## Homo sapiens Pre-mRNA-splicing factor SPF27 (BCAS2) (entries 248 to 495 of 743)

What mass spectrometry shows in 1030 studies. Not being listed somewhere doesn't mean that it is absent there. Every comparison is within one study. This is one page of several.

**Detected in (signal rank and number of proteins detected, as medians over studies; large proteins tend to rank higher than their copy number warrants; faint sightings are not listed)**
HepAD38 cells — #1600 of 4400 (1 study)
PEER cells — #1400 of 3400 (1 study)
22Rv1 cells — #1700 of 5100 (8 studies, middle half 1000 to 2200)
MV4-11 cells — #1900 of 6300 (6 studies, 910 to 2800)
pluripotent stem cell-derived neurons — #1600 of 4100 (1 study)
HPB-ALL cells — #1400 of 3200 (1 study)
tumor pericytes — #1800 of 5600 (1 study)
Huh7 cells (Homo sapiens with Poliovirus) — #1000 of 1800 (1 study)
Mono-Mac-6 cells — #1900 of 6000 (1 study)
A549 cells (Homo sapiens with Simian adenovirus Y25 with Severe acute respiratory syndrome coronavirus 2) — #2000 of 6400 (1 study)
CD4+CCR6+ T cells — #1700 of 5000 (1 study)
BT-474 cells — #1900 of 6100 (3 studies, 1800 to 2300)
JSQ-3 cells — #1400 of 3300 (1 study)
SH-SY5Y cells — #2100 of 7300 (14 studies, middle half 1600 to 2500)
U-87 MG cells — #2200 of 7900 (2 studies, 2200 to 2300)
colorectal adenoma — #1800 of 5200 (2 studies, 1600 to 2000)
iPS cells — #1500 of 3800 (4 studies, 1200 to 2400)
HEL cells — #1900 of 5500 (1 study)
HepG2 cells — #2000 of 6200 (19 studies, middle half 1600 to 2200)
HCT116 cells — #1800 of 5300 (33 studies, middle half 1500 to 2100)
MIA PaCa-2 cells — #1900 of 5600 (8 studies, middle half 1400 to 2200)
Flp-In T-REx 293 cells — #2300 of 8300 (1 study)
DU145 cells — #2000 of 6200 (2 studies, 870 to 3100)
SUP-T1 cells — #1300 of 2700 (2 studies, 960 to 1700)
MM6 cells — #1900 of 5900 (1 study)
induced hepatocytes — #1900 of 5900 (1 study)
OCI-AML5 cells — #1900 of 5900 (1 study)
SD-1 cells — #1900 of 5700 (1 study)
451Lu cells — #1600 of 4000 (1 study)
Ewing sarcoma cells — #2200 of 7300 (1 study)
THP-1 macrophages (Homo sapiens with Vaccinia virus) — #2200 of 7200 (1 study)
NCM460 cells — #930 of 1300 (1 study)
glioblastoma stem cells — #1400 of 2900 (2 studies, 1300 to 1400)
diffuse intrinsic pontine glioma cells — #1300 of 2600 (1 study)
ARPE-19 cells — #2100 of 6600 (2 studies, 2000 to 2100)
DAOY cells — #2000 of 5900 (2 studies, 1200 to 2800)
cortical organoids — #1900 of 5500 (2 studies, 1500 to 2300)
QH cells — #1500 of 3500 (1 study)
medulloblastoma tumor — #2300 of 8300 (1 study)
KBM-7 cells — #2200 of 7500 (1 study)
SW48 cells — #1500 of 3400 (1 study)
SU-DIPGXIII cells — #1300 of 2600 (1 study)
HCA2 fibroblasts — #1100 of 2000 (1 study)
HCT-15 cells — #2000 of 5900 (2 studies, 700 to 3300)
T47D cells — #1800 of 4700 (6 studies, 1300 to 3000)
transplanted colon organoids — #1800 of 4700 (1 study)
BEAS-2B cells — #1900 of 5100 (2 studies, 1000 to 2700)
HFFF2 cells (Homo sapiens with Human betaherpesvirus 5) — #2100 of 6800 (1 study)
hTERT RPE-1 cells — #2300 of 7800 (2 studies)
retinal pigment epithelium — #2200 of 7100 (1 study)
iPSC-derived midbrain dopaminergic neurons — #2200 of 6800 (2 studies, 2000 to 2300)
DLD-1 cells — #1600 of 3800 (9 studies, middle half 1400 to 1900)
THP-1 cells — #1900 of 5100 (15 studies, middle half 1600 to 2100)
HUVEC — #2300 of 7500 (4 studies, 1900 to 3500)
AC16 cells — #2100 of 6500 (2 studies)
ML-2 cells — #2000 of 5800 (1 study)
BJ-5ta cells — #2100 of 6400 (1 study)
lung — #2500 of 8800 (3 studies, 2400 to 4000)
Ewing sarcoma xenograft tumors (Homo sapiens with Mus musculus) — #2000 of 5600 (1 study)
AsPC-1 cells — #1900 of 5300 (2 studies, 1700 to 2100)
induced neurons — #2200 of 6700 (4 studies, 1200 to 4200)
bone marrow leukemic blasts — #1200 of 2200 (1 study)
SIG-M5 cells — #2000 of 5800 (1 study)
SKM-1 cells — #2100 of 6000 (1 study)
endothelial colony forming cells — #2400 of 8300 (1 study)
SK-MEL-147 cells — #2400 of 8000 (1 study)
A549 cells (Homo sapiens with Severe acute respiratory syndrome coronavirus 2) — #1800 of 4500 (3 studies, 1700 to 3200)
brainstem organoids — #1500 of 3000 (1 study)
skin tumor — #2100 of 6500 (1 study)
HaCaT cells (Homo sapiens with Human alphaherpesvirus 1) — #2000 of 5800 (1 study)
intrahepatic cholangiocarcinoma cell lines — #1400 of 2700 (1 study)
HaCaT cells — #1700 of 3900 (7 studies, 550 to 2100)
proximal tubular epithelial cells — #2100 of 6400 (1 study)
ABC-1 cells — #1500 of 3300 (1 study)
pancreatic neuroendocrine neoplasm — #2200 of 7000 (1 study)
MAST109 cells — #2500 of 8700 (1 study)
N/TERT keratinocytes — #1800 of 4700 (1 study)
umbilical cord blood — #1300 of 2200 (1 study)
HT-1080 cells — #2200 of 6600 (4 studies, 1900 to 4500)
SK-N-BE(2) cells — #2200 of 6600 (2 studies, 1500 to 2900)
A549-ACE2 cells (Homo sapiens with Severe acute respiratory syndrome-related coronavirus) — #2100 of 5700 (1 study)
iPSC-derived retinal pigment epithelium — #2400 of 7600 (1 study)
tonsil — #1900 of 5000 (1 study)
prostate cancer organoids — #2300 of 7100 (1 study)
Calu-3 cells — #2400 of 7400 (2 studies, 2300 to 2400)
LPS141 cells — #2200 of 6600 (1 study)
pancreatic duct-like organoids — #2000 of 5200 (2 studies, 1900 to 2100)
T cells — #1600 of 3300 (4 studies, 1100 to 1800)
SK-HEP-1 cells — #1600 of 3600 (1 study)
H4 neuroglioma cells — #1600 of 3500 (1 study)
JHOC-5 cells — #2300 of 6900 (2 studies, 2000 to 2500)
pancreatic cancer cells — #2300 of 7000 (2 studies, 2100 to 2600)
HEK293A cells — #1800 of 4400 (1 study)
OV81.2 cells — #2300 of 7200 (1 study)
Huh7 cells (Homo sapiens with MERS coronavirus) — #2300 of 6900 (1 study)
Mast97 cells — #2600 of 8700 (1 study)
HK-2 cells (Homo sapiens with Severe acute respiratory syndrome coronavirus 2) — #1800 of 4300 (1 study)
A-498 cells — #2400 of 7400 (1 study)
GSC456 glioblastoma stem cells — #2300 of 7000 (1 study)
RC-K8 cells — #2500 of 7800 (1 study)
ovarian tumor — #2400 of 7300 (3 studies, 2200 to 3200)
monocytes — #1700 of 3900 (1 study)
osteosarcoma cells — #2300 of 7100 (1 study)
B cells — #2000 of 4900 (2 studies, 490 to 3400)
OECM-1 cells — #2300 of 6700 (1 study)
AC16 cells (Homo sapiens with Severe acute respiratory syndrome coronavirus 2) — #1900 of 4400 (1 study)
HBEC3-KT cells — #1900 of 4600 (1 study)
Huh7 cells (Homo sapiens with SARS coronavirus) — #2300 of 6500 (1 study)
BE(2)-C cells — #2100 of 5400 (2 studies, 1500 to 2700)
WM-266-4 cells — #1400 of 2500 (1 study)
pericytes (Homo sapiens with Human immunodeficiency virus 1 with Severe acute respiratory syndrome coronavirus 2) — #2300 of 6500 (1 study)
iPSC-derived astrocytes (Homo sapiens with JC polyomavirus) — #2500 of 7600 (1 study)
ME-1 cells — #2200 of 5800 (1 study)
coronary artery endothelial cells — #2000 of 4700 (3 studies, 1600 to 2200)
MFM223 and MDA-MB-231 cells — #2400 of 6900 (1 study)
Calu-3 cells (Homo sapiens with Severe acute respiratory syndrome coronavirus 2) — #2500 of 7400 (3 studies, 1600 to 2500)
giant cell tumor of bone cells — #2400 of 7000 (1 study)
mesenchymal stem cells — #2400 of 6900 (2 studies, 2000 to 2800)
NCI-H1568 cells — #2400 of 7200 (1 study)
amniotic fluid cells — #1500 of 2700 (1 study)
breast tumor — #1900 of 4400 (6 studies, 700 to 3100)
SK-OV-3 cells — #1700 of 3400 (6 studies, 490 to 2700)
MelJuSo cells — #2000 of 5000 (2 studies, 1800 to 2300)
UM-UC-3 cells — #2100 of 5200 (1 study)
MRC-5 cells (Homo sapiens with Simian adenovirus Y25 with Severe acute respiratory syndrome coronavirus 2) — #2200 of 5900 (1 study)
placental villi — #1600 of 3200 (1 study)
LS1034 cells — #2600 of 7900 (1 study)
OCI-AML3 cells — #1900 of 4300 (3 studies, 1600 to 1900)
T2 cells — #2000 of 4700 (1 study)
cultured cancer cells — #2600 of 8300 (1 study)
kidney organoids — #1800 of 3800 (2 studies, 1000 to 2600)
cartilage chondrocytes — #1600 of 3100 (1 study)
HFFF-TERT fibroblasts (Homo sapiens with Vaccinia virus) — #2400 of 6900 (2 studies)
BLM cells — #2600 of 7700 (1 study)
Patu-T cells — #1500 of 2800 (1 study)
neuroblastoma cells — #1800 of 3800 (1 study)
CD8+ CAR-T cells — #2300 of 6400 (1 study)
SK-BR-3 cells — #2200 of 5600 (3 studies, 1200 to 2700)
VL-17A cells — #2300 of 6100 (1 study)
HSC-6 cells — #1700 of 3200 (1 study)
HFFF-TERT fibroblasts — #2400 of 6900 (2 studies, 2400 to 2500)
KGN cells — #1900 of 4100 (3 studies, 1400 to 2200)
OMM2.3 cells — #1700 of 3300 (1 study)
cardiac organoids — #2100 of 5100 (2 studies, 1900 to 2300)
THP-1 macrophages — #2100 of 4900 (7 studies, 1200 to 2100)
brain endothelial cells — #2700 of 8500 (1 study)
A2780 cells — #2300 of 6100 (4 studies, 700 to 3100)
HFF-1 cells (Homo sapiens with Human betaherpesvirus 5) — #2100 of 5100 (1 study)
HPAF-II cells — #1800 of 3800 (2 studies, 1800 to 1900)
pluripotent stem cells — #2200 of 5600 (1 study)
DKFZ-BT40 cells — #2200 of 5600 (1 study)
myotubes — #1500 of 2500 (1 study)
colon goblet cells — #2500 of 6800 (1 study)
RPE1 cells — #2000 of 4600 (3 studies, 1600 to 2400)
NCI-H2030 cells — #2300 of 5600 (2 studies, 2000 to 2500)
testis — #2300 of 5700 (1 study)
Capan-2 cells — #2100 of 4900 (1 study)
cervical squamous cell carcinoma cells — #2400 of 6300 (1 study)
DKFZ-BT66 cells — #2300 of 5700 (1 study)
HPDE cells — #1500 of 2500 (1 study)
BxPC-3 cells — #1800 of 3400 (2 studies)
SK-MEL-2 cells — #2500 of 6600 (1 study)
HFFF-TERT fibroblasts (Homo sapiens with Human betaherpesvirus 5) — #2600 of 7000 (2 studies, 2200 to 2900)
monocyte-derived macrophages — #2200 of 5000 (6 studies, 1700 to 2900)
kidney endothelial cells — #2800 of 8500 (1 study)
skin-derived mast cells — #2000 of 4100 (1 study)
RS4;11 cells — #2400 of 5800 (1 study)
valve interstitial cells — #2700 of 7600 (1 study)
A549-hACE2 cells (Homo sapiens with Severe acute respiratory syndrome coronavirus 2) — #2500 of 6700 (1 study)
lung endothelial cells — #2800 of 8500 (1 study)
skin — #2100 of 4500 (4 studies, 1100 to 3300)
A549-hACE2 cells — #2500 of 6700 (1 study)
A549 cells — #2500 of 6500 (24 studies, middle half 2000 to 3200)
pericytes (Homo sapiens with Severe acute respiratory syndrome coronavirus 2) — #2500 of 6500 (1 study)
Panc-1 cells — #2500 of 6600 (5 studies, 1600 to 3600)
KCNR cells — #2900 of 8700 (1 study)
SiHa cells (Homo sapiens with Human papillomavirus type 16) — #1900 of 3900 (1 study)
Burkitt lymphoma tumor — #2200 of 4900 (1 study)
high-grade glioma — #1800 of 3500 (2 studies, 940 to 2700)
fibroblasts — #2600 of 7000 (4 studies, 2300 to 4200)
iPSC-derived neurons — #2300 of 5600 (4 studies, 1400 to 5400)
endothelial cells — #2100 of 4300 (1 study)
MRC-5 cells — #2200 of 4700 (2 studies, 1900 to 2400)
HMy2.C1R cells — #2800 of 7700 (1 study)
C1R cells — #1500 of 2200 (1 study)
differentiated neural progenitor cells — #2400 of 5900 (1 study)
SUIT-2 cells — #1500 of 2300 (2 studies, 1400 to 1600)
LGG275 astrocytoma cells — #2300 of 5300 (1 study)
melanoma — #2700 of 7300 (3 studies, 2200 to 4500)
HFF-1 cells — #2700 of 7200 (2 studies, 2000 to 3400)
cultured adipocytes — #2500 of 6000 (1 study)
LNCaP cells — #2500 of 6100 (6 studies, 1100 to 3400)
HFFF2 cells — #2600 of 6700 (1 study)
SK-N-SH cells (Homo sapiens with Severe acute respiratory syndrome coronavirus 2) — #2200 of 4600 (1 study)
patient-derived glioblastoma cells — #2000 of 4100 (1 study)
keratinocytes — #2100 of 4300 (3 studies, 1500 to 3300)
dental pulp stem cells — #2100 of 4400 (1 study)
blastocyst — #2400 of 5800 (1 study)
craniopharyngioma — #1900 of 3600 (1 study)
MDA-MB-231-LM2 cells — #2400 of 5600 (1 study)
cardiac endothelial cells — #3000 of 8400 (1 study)
aortic endothelial cells — #2500 of 6100 (2 studies)
Caco-2 cells — #2400 of 5700 (4 studies, 1500 to 3300)
C-28/I2 cells — #2000 of 3800 (1 study)
low-density neutrophils — #1800 of 3200 (1 study)
lymphoblastoid cells — #1900 of 3600 (2 studies, 1800 to 2100)
RERF-LC-KJ cells — #1900 of 3300 (1 study)
pancreatic tumor — #3000 of 8200 (2 studies, 2800 to 3100)
podocytes — #1600 of 2400 (1 study)
foreskin fibroblasts — #2300 of 5100 (2 studies, 2000 to 2700)
granulosa cells — #2200 of 4600 (3 studies, 1800 to 3500)
pericytes — #2600 of 6500 (1 study)
JJN-3 cells — #3000 of 8400 (1 study)
brain microvascular endothelial cells — #2400 of 5100 (4 studies, 1700 to 3000)
NCI-H1975 cells — #2900 of 7900 (1 study)
intestine — #1700 of 2600 (1 study)
patient-derived tumoroids — #2700 of 6600 (1 study)
H1792 cells — #1800 of 2900 (1 study)
bone marrow mesenchymal progenitor cells — #2000 of 3500 (1 study)
BT-549 cells — #2900 of 7200 (2 studies, 2700 to 3000)
Caki-1 cells — #1900 of 3400 (1 study)
SCC-25 cells — #1900 of 3300 (1 study)
neutrophils — #1800 of 2900 (3 studies, 1500 to 3200)
bone marrow plasma cells — #2400 of 4900 (2 studies, 2000 to 2700)
placental villi (Homo sapiens with Zika virus) — #1900 of 3200 (1 study)
iPSC-derived cardiomyocyte differentiation culture — #2200 of 4400 (1 study)
RKO cells — #2600 of 5900 (7 studies, 1600 to 3600)
CD4+ CAR-T cells — #2400 of 5100 (1 study)
peripheral blood mononuclear cells — #2700 of 6100 (4 studies, 2000 to 2800)
MCF10A cells — #2700 of 6300 (7 studies, 1600 to 3500)
liver endothelial cells — #3200 of 8400 (1 study)
brain organoids (Homo sapiens with Oropouche virus) — #2500 of 5200 (1 study)
blood outgrowth endothelial cells — #3100 of 8300 (1 study)
AGS cells — #2500 of 5300 (3 studies, 2400 to 2600)
colon mucosa — #2400 of 4900 (1 study)
OVSAHO cells — #2400 of 5000 (1 study)
PSN1 cells — #3300 of 8900 (1 study)
cerebellum — #2200 of 3900 (1 study)
lung tumor — #2300 of 4100 (4 studies, 1900 to 3500)
aortic smooth muscle cells — #2500 of 5300 (1 study)
EGI-1 cells — #2700 of 5800 (1 study)
epidermis — #1800 of 2600 (1 study)
HMEC-1 cells — #2000 of 3300 (1 study)
circulating osteoprogenitor cells — #1900 of 2900 (1 study)
chronic lymphocytic leukemia cells — #2300 of 4000 (2 studies, 1900 to 2600)
ES-2 cells — #2500 of 4800 (1 study)
kidney tubular epithelial cells — #3400 of 9200 (1 study)
H1944 cells — #1800 of 2700 (1 study)